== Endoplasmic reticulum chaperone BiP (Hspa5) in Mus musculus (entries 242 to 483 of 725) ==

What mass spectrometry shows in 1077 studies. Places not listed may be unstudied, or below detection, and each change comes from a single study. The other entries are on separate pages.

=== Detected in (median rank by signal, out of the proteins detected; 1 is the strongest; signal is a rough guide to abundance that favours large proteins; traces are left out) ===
* intestinal dendritic cells  rank 33 of 580 (1 study)
* activated CD4+ T cells  rank 94 of 4600 (2 studies, 92 to 95)
* CGR8 cells  rank 110 of 6000 (1 study)
* intestinal crypts  rank 85 of 3800 (2 studies)
* leukemia stem cells  rank 110 of 6100 (2 studies, 77 to 140)
* kidney  rank 95 of 4600 (29 studies, middle half 76 to 150)
* Hoxb8-derived neutrophils  rank 92 of 3900 (1 study)
* embryonic stem cells  rank 100 of 4900 (26 studies, middle half 67 to 140)
* prefrontal cortex  rank 110 of 5600 (4 studies, 67 to 160)
* blood myeloid cells  rank 120 of 6000 (1 study)
* CD4+ T cells  rank 120 of 6100 (9 studies, middle half 84 to 140)
* femur  rank 92 of 3700 (2 studies, 74 to 110)
* diaphragm  rank 120 of 6100 (1 study)
* left atrium  rank 110 of 5300 (2 studies, 90 to 140)
* calvaria  rank 100 of 4600 (1 study)
* neural stem cells  rank 94 of 3600 (4 studies, 18 to 220)
* right atrium  rank 120 of 5500 (2 studies, 97 to 140)
* thoracic aorta  rank 110 of 4400 (2 studies, 65 to 150)
* inhibitory forebrain neurons  rank 99 of 3800 (1 study)
* neural retina  rank 130 of 6200 (2 studies, 110 to 150)
* embryonic cerebral cortex  rank 130 of 6200 (2 studies, 100 to 160)
* aortic arch  rank 69 of 1700 (3 studies, 26 to 95)
* iKras PDAC cells  rank 120 of 5100 (1 study)
* aorta  rank 90 of 2800 (6 studies, 33 to 200)
* dendritic cells  rank 41 of 560 (1 study)
* heart infarct border zone  rank 94 of 2900 (1 study)
* naive CD8+ T cells  rank 120 of 4700 (2 studies, 86 to 160)
* Pfa1 embryonic fibroblasts  rank 78 of 1900 (1 study)
* synovial fluid  rank 79 of 2000 (1 study)
* bone marrow  rank 93 of 2600 (5 studies, 18 to 180)
* cortico-hippocampal neurons  rank 110 of 3800 (1 study)
* neocortex  rank 130 of 5100 (1 study)
* intestinal villus  rank 60 of 1000 (1 study)
* back skin dermis  rank 82 of 1900 (1 study)
* AML12 cells  rank 120 of 4100 (3 studies, 48 to 160)
* adipose tissue  rank 160 of 6500 (1 study)
* retina  rank 110 of 3000 (16 studies, middle half 73 to 160)
* PMJ2-R cells  rank 38 of 370 (1 study)
* Hepa 1-6 cells  rank 160 of 6100 (2 studies, 30 to 280)
* heart endothelial cells  rank 57 of 820 (1 study)
* intestinal crypt (Paneth cell-enriched)  rank 63 of 1000 (1 study)
* primary neurons  rank 140 of 5000 (2 studies, 87 to 200)
* bone marrow-derived macrophages (Mus musculus with Mycobacterium avium)  rank 94 of 2100 (1 study)
* flexor digitorum brevis muscle  rank 83 of 1700 (1 study)
* type II pneumocytes  rank 82 of 1600 (1 study)
* rectus femoris muscle  rank 110 of 2700 (1 study)
* nucleus pulposus  rank 140 of 4300 (1 study)
* naive CD4+ T cells  rank 120 of 3500 (4 studies, 54 to 220)
* tear fluid  rank 76 of 1300 (2 studies, 51 to 100)
* quadriceps muscle  rank 120 of 3100 (3 studies, 120 to 180)
* neural progenitor cells  rank 100 of 2400 (3 studies, 45 to 140)
* paw skin  rank 180 of 6900 (2 studies)
* humerus  rank 34 of 240 (1 study)
* hippocampal slice culture  rank 92 of 1800 (1 study)
* preCFU-E bone marrow progenitors  rank 150 of 4400 (1 study)
* skeletal muscle endothelial cells  rank 63 of 810 (1 study)
* hippocampal CA pyramidal cell layer  rank 140 of 3800 (1 study)
* embryonic heart ventricle  rank 50 of 500 (1 study)
* kidney cortex  rank 95 of 1700 (2 studies, 41 to 150)
* sciatic nerve  rank 170 of 5500 (6 studies, 78 to 380)
* cerebral microvessels  rank 110 of 2300 (1 study)
* J774A.1 cells (Mus musculus with Mycobacterium smegmatis)  rank 50 of 430 (1 study)
* thalamus  rank 170 of 5200 (2 studies, 94 to 250)
* muscle  rank 140 of 3500 (3 studies, 120 to 170)
* dentate gyrus granule cell layer  rank 150 of 3700 (1 study)
* skeletal muscle  rank 140 of 3000 (18 studies, middle half 100 to 300)
* frontal cortex  rank 170 of 4200 (3 studies, 160 to 190)
* splenic CD4+ T cells  rank 100 of 1700 (1 study)
* heart left ventricle  rank 130 of 2500 (8 studies, middle half 92 to 150)
* preMegE bone marrow progenitors  rank 170 of 4200 (1 study)
* aortic root  rank 130 of 2400 (1 study)
* cerebral cortex  rank 180 of 4400 (16 studies, middle half 130 to 240)
* right ventricle  rank 180 of 4800 (4 studies, 120 to 250)
* left ventricle  rank 180 of 4600 (7 studies, 100 to 260)
* pluripotent stem cells  rank 230 of 7000 (1 study)
* dentate gyrus  rank 170 of 3800 (2 studies, 93 to 250)
* ear dermis  rank 120 of 2000 (1 study)
* ventral tegmental area  rank 160 of 3200 (1 study)
* superior mesenteric artery  rank 140 of 2400 (1 study)
* extensor digitorum longus muscle  rank 170 of 3400 (2 studies, 99 to 240)
* circle of Willis  rank 180 of 4000 (1 study)
* brain  rank 200 of 4400 (48 studies, middle half 130 to 300)
* myeloid-derived suppressor cells  rank 55 of 340 (1 study)
* heart  rank 170 of 3200 (39 studies, middle half 100 to 210)
* kidney glomerulus  rank 280 of 8800 (1 study)
* saliva  rank 160 of 2700 (1 study)
* mammary tumor cells  rank 170 of 2800 (2 studies, 48 to 280)
* olfactory bulb  rank 190 of 3600 (3 studies, 83 to 250)
* hippocampus  rank 200 of 4000 (48 studies, middle half 160 to 270)
* small mesenteric artery  rank 110 of 1100 (1 study)
* bone marrow stromal cells  rank 92 of 800 (1 study)
* cone photoreceptors  rank 110 of 1100 (1 study)
* brown adipose tissue  rank 210 of 3800 (12 studies, middle half 140 to 250)
* cerebellum  rank 210 of 3400 (13 studies, middle half 150 to 300)
* striatum  rank 250 of 4700 (11 studies, middle half 190 to 290)
* soleus muscle  rank 220 of 3500 (8 studies, middle half 160 to 240)
* spleen T cells  rank 230 of 3300 (1 study)
* cardiomyocytes  rank 170 of 1600 (4 studies, 140 to 440)
* bronchoalveolar lavage fluid  rank 140 of 1100 (3 studies, 100 to 420)
* cortex  rank 220 of 2500 (5 studies, 190 to 360)
* cornea  rank 140 of 1000 (2 studies, 80 to 200)
* hypothalamus  rank 290 of 3900 (9 studies, middle half 220 to 330)
* corpus callosum  rank 330 of 5100 (2 studies, 250 to 420)
* spinal cord  rank 280 of 3300 (6 studies, 170 to 360)
* gastrocnemius muscle  rank 250 of 2300 (8 studies, middle half 190 to 310)
* intestinal smooth muscle  rank 170 of 960 (1 study)
* lens fiber cells  rank 270 of 2300 (1 study)
* tendon  rank 270 of 2300 (3 studies, 27 to 340)
* nucleus accumbens  rank 240 of 1700 (4 studies, 190 to 300)
* ventral mesencephalon  rank 220 of 1500 (1 study)
* motor cortex  rank 270 of 2100 (1 study)
* medial prefrontal cortex  rank 290 of 2400 (1 study)
* amniotic fluid  rank 140 of 530 (1 study)
* carotid artery  rank 100 of 300 (1 study)
* medial forebrain bundle  rank 230 of 1500 (1 study)
* triceps brachii muscle  rank 290 of 2000 (1 study)
* tibialis anterior muscle  rank 290 of 1900 (4 studies, 190 to 370)
* caudate putamen  rank 250 of 1500 (1 study)
* skeletal muscle fibers  rank 260 of 1500 (3 studies, 110 to 280)
* cornea (Mus musculus with Homo sapiens)  rank 200 of 830 (1 study)
* cerebrospinal fluid  rank 230 of 1100 (7 studies, 190 to 410)
* muscle-tendon junction  rank 420 of 3400 (1 study)
* ascites  rank 280 of 1500 (2 studies, 250 to 310)
* rod photoreceptors  rank 240 of 1100 (1 study)
* midbrain  rank 550 of 5100 (1 study)
* blood serum  rank 210 of 680 (4 studies, 120 to 260)
* blood plasma (Mus musculus with Candida albicans)  rank 230 of 450 (1 study)
* blood plasma  rank 270 of 630 (14 studies, middle half 230 to 310)
* peripheral nerve  rank 610 of 2900 (1 study)
* cecal contents (microbial community with Mus musculus)  rank 480 of 1800 (1 study)
* middle cerebral artery  rank 490 of 1100 (1 study)
* pancreatic ductal adenocarcinoma xenograft (Homo sapiens with Mus musculus)  rank 1700 of 2800 (1 study)
* mammary xenograft tumor (Homo sapiens with Mus musculus)  rank 2900 of 8100 (1 study)
* hippocampal graft (Homo sapiens with Mus musculus)  rank 5100 of 7600 (1 study)

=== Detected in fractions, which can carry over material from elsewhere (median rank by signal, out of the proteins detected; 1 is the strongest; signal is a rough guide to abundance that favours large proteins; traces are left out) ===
* mesothelial cells, membranes  rank 4 of 6000 (1 study)
* J774 macrophages, light membranes  rank 3 of 3100 (1 study)
* embryonic fibroblasts, membranes  rank 4 of 3700 (1 study)
* small intestinal epithelial cells, membranes  rank 6 of 6400 (1 study)
* bone marrow, membranes  rank 7 of 8500 (1 study)
* splenic dendritic cells, intracellular compartment  rank 3 of 1500 (1 study)
* bone marrow-derived dendritic cells, phagosomes  rank 5 of 2300 (1 study)
* testis, 80S ribosomes  rank 4 of 1400 (1 study)
* B16-F10 cells, protein aggregates  rank 4 of 1400 (1 study)
* hepatic stellate cells, membranes  rank 7 of 3900 (1 study)
* placenta, extracellular vesicles  rank 5 of 1200 (1 study)
* RAW264.7 cells, extracellular vesicles  rank 5 of 930 (1 study)
* Engelbreth-Holm-Swarm sarcoma, extracellular matrix  rank 8 of 1600 (1 study)
* intestine, integral membranes  rank 9 of 1900 (1 study)
* primary hepatocytes, insoluble fraction  rank 11 of 2200 (1 study)
* pancreas, soluble fraction  rank 15 of 4000 (1 study)
* primary hepatocytes, culture medium  rank 13 of 2900 (1 study)
* intestinal organoids, mitochondria  rank 14 of 2700 (1 study)
* bone marrow-derived macrophages, phagosomes  rank 13 of 2100 (1 study)
* gonadal white adipocytes, culture medium  rank 24 of 6900 (1 study)
* liver, post-nuclear supernatant  rank 22 of 3800 (1 study)
* cancer-associated fibroblasts, culture medium  rank 21 of 3400 (1 study)
* primary myoblasts, cytoplasm  rank 23 of 3800 (1 study)
* RAW264.7 cells, phagosomes  rank 20 of 2800 (1 study)
* GT1-7 cells, mitochondria  rank 23 of 3400 (1 study)
* GT1-7 cells, light organelle pellet  rank 24 of 3500 (1 study)
* Renca cells, extracellular vesicles  rank 12 of 840 (1 study)
* lung, extracellular vesicles  rank 23 of 2600 (1 study)
* adipocytes, extracellular vesicles  rank 19 of 1800 (1 study)
* dental epithelium, cytoplasm  rank 13 of 790 (1 study)
* bone marrow c-Kit+ cells, culture medium  rank 15 of 1000 (1 study)
* prostate dorsolateral lobe, extracellular matrix  rank 16 of 1200 (1 study)
* brain and spinal cord, myelin  rank 32 of 4400 (1 study)
* kidney, extracted fraction  rank 25 of 2300 (1 study)
* liver, cytoplasm  rank 45 of 6600 (1 study)
* pancreatic cancer cell lines, culture medium  rank 15 of 650 (1 study)
* spleen, integral membranes  rank 28 of 2200 (1 study)
* E0771 LM2 cells, plasma membrane  rank 35 of 3300 (1 study)
* MH-S cells, extracellular vesicles  rank 43 of 4300 (1 study)
* Matrigel, extracellular matrix  rank 15 of 460 (1 study)
* liver, ribosomes  rank 12 of 280 (1 study)
* Melan-A cells, extracellular vesicles  rank 21 of 830 (1 study)
* hepatic stellate cells, cytosol  rank 41 of 3100 (1 study)
* embryonic fibroblasts, chromatin gradient fraction 4  rank 32 of 1900 (1 study)
* 67NR cells, extracellular vesicles  rank 17 of 510 (1 study)
* C2C12 cells, cytoplasm  rank 63 of 6900 (1 study)
* Neuro-2a cells, insoluble fraction  rank 22 of 800 (1 study)
* dental epithelium, nucleus  rank 35 of 2000 (1 study)
* embryonic fibroblasts, chromatin gradient fraction 5  rank 19 of 570 (1 study)
* small intestinal epithelial cells, cytosol  rank 57 of 4900 (1 study)
* K7M2 cells, extracellular vesicles  rank 22 of 700 (1 study)
* lung, integral membranes  rank 41 of 2200 (1 study)
* brain endothelial cells, extracellular vesicles  rank 62 of 4900 (1 study)
* kidney, integral membranes  rank 37 of 1700 (1 study)
* brain, nucleus  rank 50 of 3100 (1 study)
* hippocampus, autophagic vesicles  rank 40 of 1800 (1 study)
* lung, soluble fraction  rank 41 of 1900 (1 study)
* iKras PDAC cells, OOPS organic phase  rank 49 of 2600 (1 study)
* spleen macrophages, culture medium  rank 16 of 280 (1 study)
* embryonic stem cells, cytosol  rank 57 of 3300 (1 study)
* small intestine, extracellular vesicles  rank 30 of 900 (1 study)
* urinary bladder, integral membranes  rank 43 of 1800 (1 study)
* 4T1 cells, big extracellular vesicles  rank 26 of 620 (1 study)
* heart left ventricle, soluble fraction  rank 65 of 3800 (1 study)
* bone marrow-derived macrophages, culture medium  rank 37 of 1200 (1 study)
* 8661 pancreatic cancer cells, culture medium  rank 55 of 2600 (1 study)
* brain microvessels, microvascular fragments  rank 100 of 9100 (1 study)
* COPI vesicles  rank 26 of 560 (1 study)
* pancreas, peptide fraction (molecular weight cut-off filtrate)  rank 25 of 510 (1 study)
* 3T3-J2 fibroblasts, culture medium  rank 37 of 1100 (1 study)
* Neuro-2a cells, soluble fraction  rank 40 of 1300 (1 study)
* cultured cancer cell lines, extracellular vesicles  rank 42 of 1400 (1 study)
* lung, insoluble fraction  rank 51 of 2000 (1 study)
* 9091 pancreatic cancer cells, culture medium  rank 61 of 2700 (1 study)
* liver, nucleus  rank 63 of 2800 (1 study)
* 4T1 cells, extracellular vesicles  rank 40 of 1100 (1 study)
* macrophages, ribosomes  rank 46 of 1400 (1 study)
* pancreatic ductal adenocarcinoma cells, integrin adhesion complexes  rank 25 of 420 (1 study)
* liver, membranes  rank 72 of 3500 (1 study)
* liver, mitochondria  rank 52 of 1800 (8 studies, middle half 34 to 58)
* splenic dendritic cells, plasma membrane  rank 47 of 1400 (1 study)
* Melan-a cells, culture medium  rank 38 of 850 (1 study)
* brain endothelial cells, culture medium  rank 60 of 2000 (1 study)
* dermal fibroblasts, culture medium  rank 46 of 1200 (2 studies, 42 to 51)
* triceps brachii muscle, soluble fraction  rank 37 of 720 (1 study)
* bone marrow neutrophils, neutrophil extracellular traps (Mus musculus with SFTS virus)  rank 93 of 4200 (1 study)
* forebrain, integral membranes  rank 67 of 1900 (1 study)
* gastrocnemius muscle, soluble fraction  rank 100 of 4300 (1 study)
* frontal cortex, synaptosomes  rank 85 of 3000 (1 study)
* fibroblasts, culture medium  rank 68 of 1900 (2 studies, 58 to 78)
* Tm1 cells, culture medium  rank 49 of 940 (1 study)
* liver, nuclear extract  rank 130 of 6500 (1 study)
* brown adipocytes, mitochondria  rank 93 of 3200 (1 study)
* heart, membranes  rank 100 of 3800 (2 studies, 63 to 140)
* cortical cultures, culture medium (Mus musculus with Human alphaherpesvirus 1)  rank 86 of 2600 (1 study)
* heart, integral membranes  rank 56 of 1100 (1 study)
* B16-F10 cells, extracellular vesicles  rank 66 of 1400 (2 studies, 17 to 110)
* embryonic fibroblasts, cell surface  rank 55 of 970 (2 studies, 12 to 98)
* mesothelial cells, cytosol  rank 120 of 4200 (1 study)
* lung, nuclear extract  rank 150 of 7400 (1 study)
* brain, membranes  rank 110 of 3700 (4 studies, 87 to 400)
* cortical cultures, culture medium  rank 94 of 2500 (1 study)
* cerebral cortex, synaptoneurosomes  rank 140 of 5500 (2 studies, 99 to 180)
* retina, membranes  rank 120 of 4200 (1 study)
* brain, extracellular vesicles  rank 79 of 1700 (4 studies, 15 to 200)
* embryonic fibroblasts, chromatin gradient fraction 3  rank 61 of 990 (1 study)
* astrocytes, culture medium  rank 110 of 3400 (1 study)
* cortical neuron soma, soma  rank 150 of 5800 (1 study)